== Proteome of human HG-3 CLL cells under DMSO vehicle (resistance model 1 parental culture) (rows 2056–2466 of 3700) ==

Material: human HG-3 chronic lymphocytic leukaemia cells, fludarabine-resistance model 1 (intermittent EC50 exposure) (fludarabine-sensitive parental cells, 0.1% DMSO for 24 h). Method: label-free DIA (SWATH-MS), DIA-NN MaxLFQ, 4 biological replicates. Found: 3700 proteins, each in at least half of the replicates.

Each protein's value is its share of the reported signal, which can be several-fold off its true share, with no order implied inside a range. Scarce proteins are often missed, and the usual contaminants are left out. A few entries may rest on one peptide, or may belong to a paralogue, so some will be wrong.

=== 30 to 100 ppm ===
gene	accession
AAGAB	Q6PD74
ABCB7	O75027
ABRACL	Q9P1F3
ACAD8	Q9UKU7
ACAD9	Q9H845
ACADS	P16219
ACAP1	Q15027
ACO1	P21399
ACSF3	Q4G176
ADA	P00813
ADAM10	O14672
ADNP	Q9H2P0
ADO	Q96SZ5
ADPRS	Q9NX46
AFG2A	Q8NB90
ALG5	Q9Y673
ARFGAP3	Q9NP61
ARHGEF7	Q14155
ARMC10	Q8N2F6
ARMC6	Q6NXE6
ARPC3	O15145
ASPSCR1	Q9BZE9
ATAD1	Q8NBU5
ATAD2	Q6PL18
ATM	Q13315
ATOX1	O00244
ATP2C1	P98194
ATP6V0A1	Q93050
ATP6V0C	P27449
ATP6V0D1	P61421
ATP6V1C1	P21283
BAZ1A	Q9NRL2
BCKDHB	P21953
BRIX1	Q8TDN6
BTAF1	O14981
BUD31	P41223
C11orf54	Q9H0W9
C19orf25	Q9UFG5
CARMIL2	Q6F5E8
CASP7	P55210
CASP8	Q14790
CAST	P20810
CBL	P22681
CBX3	Q13185
CC2D1A	Q6P1N0
CCDC22	O60826
CCDC25	Q86WR0
CCDC43	Q96MW1
CCDC47	Q96A33
CCDC51	Q96ER9
CCS	O14618
CD63	P08962
CDC23	Q9UJX2
CDC42BPG	Q6DT37
CDIPT	O14735
CDK12	Q9NYV4
CELF2	O95319
CHAMP1	Q96JM3
CHD3	Q12873
CHDH	Q8NE62
CHMP7	Q8WUX9
CHUK	O15111
COMMD3	Q9UBI1
COMT	P21964
COPS6	Q7L5N1
COQ3	Q9NZJ6
COX20	Q5RI15
CPSF2	Q9P2I0
CRK	P46108
CSNK1A1	P48729
CSNK1D	P48730
CTTN	Q14247
CUL4B	Q13620
CUL5	Q93034
CWC27	Q6UX04
CWF19L1	Q69YN2
CYB5B	O43169
CYBC1	Q9BQA9
CYFIP1	Q7L576
CYLD	Q9NQC7
CYTH1	Q15438
DARS2	Q6PI48
DCAF1	Q9Y4B6
DDB2	Q92466
DDI2	Q5TDH0
DDX49	Q9Y6V7
DDX51	Q8N8A6
DHRS11	Q6UWP2
DHRS4	Q9BTZ2
DHX8	Q14562
DIP2B	Q9P265
DIS3L2	Q8IYB7
DNAJC13	O75165
DNMT1	P26358
DPP7	Q9UHL4
DPP9	Q86TI2
DYNC1I2	Q13409
E2F4	Q16254
EBP	Q15125
EDC3	Q96F86
EEFSEC	P57772
EIF1AD	Q8N9N8
EIF2S3	P41091
EIF4EBP1	Q13541
ELF1	P32519
EMC2	Q15006
ENY2	Q9NPA8
EPB41L2	O43491
EPS15	P42566
ERGIC3	Q9Y282
ERI1	Q8IV48
EVL	Q9UI08
EXOSC10	Q01780
FAF2	Q96CS3
FAM107B	Q9H098
FAM50A	Q14320
FAS	P25445
FASTKD5	Q7L8L6
FIS1	Q9Y3D6
FKBP11	Q9NYL4
FLYWCH2	Q96CP2
FMR1	Q06787
FOXK2	Q01167
GADD45GIP1	Q8TAE8
GBF1	Q92538
GEMIN4	P57678
GET4	Q7L5D6
GGH	Q92820
GID8	Q9NWU2
GLB1	P16278
GLMN	Q92990
GMFB	P60983
GMFG	O60234
GMIP	Q9P107
GNA13	Q14344
GOLGA3	Q08378
GORASP2	Q9H8Y8
GPX4	P36969
GSK3A	P49840
GTF2B	Q00403
GTF2E1	P29083
GTF3C4	Q9UKN8
GTF3C5	Q9Y5Q8
HAX1	O00165
HBS1L	Q9Y450
HCCS	P53701
HDHD5	Q9BXW7
HEBP2	Q9Y5Z4
HEXA	P06865
HK2	P52789
HM13	Q8TCT9
HMGCL	P35914
HNRNPDL	O14979
HNRNPLL	Q8WVV9
HP1BP3	Q5SSJ5
HPS5	Q9UPZ3
IBA57	Q5T440
IDH3G	P51553
IKZF3	Q9UKT9
ILK	Q13418
INPP4A	Q96PE3
INTS7	Q9NVH2
IPO8	O15397
IRGQ	Q8WZA9
ISG20	Q96AZ6
ISOC1	Q96CN7
ISOC2	Q96AB3
ITGB7	P26010
IVD	P26440
JAK1	P23458
JAK3	P52333
JUNB	P17275
KGD4	P82909
KLC1	Q07866
KYNU	Q16719
LANCL2	Q9NS86
LARP4	Q71RC2
LARP4B	Q92615
LCLAT1	Q6UWP7
LDAH	Q9H6V9
LEMD3	Q9Y2U8
LGALS3	P17931
LGMN	Q99538
LIG3	P49916
LIMA1	Q9UHB6
LLPH	Q9BRT6
LNPK	Q9C0E8
LRCH3	Q96II8
LYPLA2	O95372
MACROD1	Q9BQ69
MAP4K4	O95819
MARCKSL1	P49006
MBD2	Q9UBB5
MCRIP1	C9JLW8
MCTS1	Q9ULC4
MED14	O60244
MED18	Q9BUE0
METAP1	P53582
MGAT2	Q10469
MIF	P14174
MIOS	Q9NXC5
MLF2	Q15773
MLH1	P40692
MLLT6	P55198
MON2	Q7Z3U7
MOV10	Q9HCE1
MRM1	Q6IN84
MRM3	Q9HC36
MRPL40	Q9NQ50
MRPL41	Q8IXM3
MRPL43	Q8N983
MRPS10	P82664
MRPS14	O60783
MRPS15	P82914
MRPS18B	Q9Y676
MRPS35	P82673
MRRF	Q96E11
MSH3	P20585
MTA1	Q13330
MVK	Q03426
MYO1C	O00159
NAA35	Q5VZE5
NCBP3	Q53F19
NDUFA11	Q86Y39
NDUFB7	P17568
NDUFB9	Q9Y6M9
NDUFS6	O75380
NECAP1	Q8NC96
NEDD9	Q14511
NELFA	Q9H3P2
NFATC2	Q13469
NFKBIA	P25963
NFYA	P23511
NIBAN1	Q9BZQ8
NIF3L1	Q9GZT8
NIPBL	Q6KC79
NIPSNAP3A	Q9UFN0
NMD3	Q96D46
NOP14	P78316
NQO1	P15559
NR2C2AP	Q86WQ0
NR3C1	P04150
NUBP2	Q9Y5Y2
NUCB2	P80303
NUDT16	Q96DE0
NUFIP2	Q7Z417
OGFR	Q9NZT2
OPA3	Q9H6K4
OSGEP	Q9NPF4
PAK1IP1	Q9NWT1
PAPOLA	P51003
PARP4	Q9UKK3
PATL1	Q86TB9
PBRM1	Q86U86
PCBP3	P57721
PDK1	Q15118
PDPR	Q8NCN5
PEX14	O75381
PIGK	Q92643
PIGS	Q96S52
PIK3C3	Q8NEB9
PIK3R4	Q99570
PKN1	Q16512
PLCG1	P19174
PLEKHO2	Q8TD55
PMF1	Q6P1K2
POFUT1	Q9H488
POLD3	Q15054
POLR1A	O95602
POLR2C	P19387
POLR2F	P61218
POLR2G	P62487
POLR2I	P36954
POLR3A	O14802
POLR3E	Q9NVU0
POP1	Q99575
PPP1R21	Q6ZMI0
PPP1R9B	Q96SB3
PPP2R1B	P30154
PPP2R5A	Q15172
PPP4R3A	Q6IN85
PRIM1	P49642
PRP4K	Q13523
PRPF4	O43172
PRPSAP1	Q14558
PRRC1	Q96M27
PSD4	Q8NDX1
PSMD10	O75832
PSME3IP1	Q9GZU8
PSME4	Q14997
PSMF1	Q92530
PSMG4	Q5JS54
PTGES2	Q9H7Z7
PURB	Q96QR8
PYM1	Q9BRP8
RAB29	O14966
RAB3GAP1	Q15042
RAB4A	P20338
RABEP1	Q15276
RBBP5	Q15291
RBM22	Q9NW64
RBM42	Q9BTD8
RBM6	P78332
RCC1L	Q96I51
RNF213	Q63HN8
RNGTT	O60942
ROCK1	Q13464
RP2	O75695
RPAP3	Q9H6T3
RPP30	P78346
RRP1	P56182
RSRC2	Q7L4I2
RUFY1	Q96T51
RWDD4	Q6NW29
SAP30BP	Q9UHR5
SAR1B	Q9Y6B6
SCAMP2	O15127
SCYL1	Q96KG9
SEC11C	Q9BY50
SEC24B	O95487
SETD1A	O15047
SF3B5	Q9BWJ5
SHMT1	P34896
SIRPA	P78324
SKIC3	Q6PGP7
SLC12A2	P55011
SLC25A11	Q02978
SLC30A7	Q8NEW0
SLC37A4	O43826
SMARCA4	P51532
SNRNP27	Q8WVK2
SNRPC	P09234
SNRPD1	P62314
SRA1	Q9HD15
SRC	P12931
SSU72	Q9NP77
STAMBP	O95630
STAT3	P40763
STING1	Q86WV6
STRN	O43815
STUB1	Q9UNE7
STX4	Q12846
STX6	O43752
STX7	O15400
STX8	Q9UNK0
STXBP2	Q15833
SUCLA2	Q9P2R7
SUN2	Q9UH99
SYNE3	Q6ZMZ3
SZRD1	Q7Z422
TACC1	O75410
TACC3	Q9Y6A5
TACO1	Q9BSH4
TANK	Q92844
TASOR	Q9UK61
TBC1D15	Q8TC07
TBC1D5	Q92609
TBRG4	Q969Z0
TECR	Q9NZ01
TGFB1	P01137
TGFBRAP1	Q8WUH2
THEMIS2	Q5TEJ8
THG1L	Q9NWX6
THOC3	Q96J01
TIMM22	Q9Y584
TJP2	Q9UDY2
TMED9	Q9BVK6
TMEM11	P17152
TMEM165	Q9HC07
TMSB10	P63313
TOE1	Q96GM8
TOM1	O60784
TP53BP1	Q12888
TRABD	Q9H4I3
TRADD	Q15628
TRAPPC4	Q9Y296
TRAPPC5	Q8IUR0
TRIM26	Q12899
TRIP12	Q14669
TRIR	Q9BQ61
TRUB1	Q8WWH5
TSG101	Q99816
TTF2	Q9UNY4
TXNDC12	O95881
TYK2	P29597
UBE2O	Q9C0C9
UBQLN1	Q9UMX0
UFSP2	Q9NUQ7
URB2	Q14146
USP15	Q9Y4E8
USP9X	Q93008
UTP20	O75691
VPS11	Q9H270
VPS13C	Q709C8
WARS2	Q9UGM6
WASHC3	Q9Y3C0
WASHC5	Q12768
WDHD1	O75717
WDR44	Q5JSH3
WDR74	Q6RFH5
WDR75	Q8IWA0
WIPI2	Q9Y4P8
WRNIP1	Q96S55
XAB2	Q9HCS7
XRCC1	P18887
YIPF3	Q9GZM5
YTHDC2	Q9H6S0
YTHDF1	Q9BYJ9
YTHDF2	Q9Y5A9
ZNRD2	O60232
ZW10	O43264